== Small molecules in the NIST SRM 1950 human plasma reference material (Q Exactive, C18 reversed phase) ==

NIST SRM 1950 is a certified reference material made by pooling blood from many adult donors, and it is widely used to compare metabolomics laboratories. Here it was extracted in methanol–water, cleaned up on a reversed-phase solid-phase cartridge and profiled by untargeted LC-MS/MS in positive mode. Compounds were named by matching fragment spectra to reference libraries.

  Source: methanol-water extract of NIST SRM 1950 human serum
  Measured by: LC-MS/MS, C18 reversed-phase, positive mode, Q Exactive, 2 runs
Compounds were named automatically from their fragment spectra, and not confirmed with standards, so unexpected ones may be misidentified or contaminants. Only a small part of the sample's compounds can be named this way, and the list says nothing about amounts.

  3-Hydroxycotinine: seen in 2 of 2 runs
  Aripiprazole: seen in 2 of 2 runs
  Benzoylecgonine: seen in 2 of 2 runs
  Citalopram: seen in 2 of 2 runs
  Cocaine: seen in 2 of 2 runs
  Cortisol: seen in 2 of 2 runs
  Cortisone: seen in 2 of 2 runs
  Cotinine: seen in 2 of 2 runs
  Glycocholic acid: seen in 2 of 2 runs
  Phenylalanyl-tryptophan: seen in 2 of 2 runs
  Quetiapine: seen in 2 of 2 runs
  Quetiapine sulfoxide: seen in 2 of 2 runs
  Trazodone: seen in 2 of 2 runs
  Diltiazem: seen in 1 of 2 runs
  gamma-CEHC: seen in 1 of 2 runs
  Glycolithocholic acid: seen in 1 of 2 runs
  Glycoursodeoxycholic acid: seen in 1 of 2 runs
  Threohydrobupropion: seen in 1 of 2 runs

Many of the names are drugs or their metabolites, such as cotinine and 3-hydroxycotinine from nicotine, benzoylecgonine from cocaine, and antidepressants and antipsychotics including citalopram, trazodone and quetiapine. They reflect exposures within the donor pool rather than normal blood chemistry. The endogenous compounds found include cortisol, cortisone and glycine-conjugated bile acids.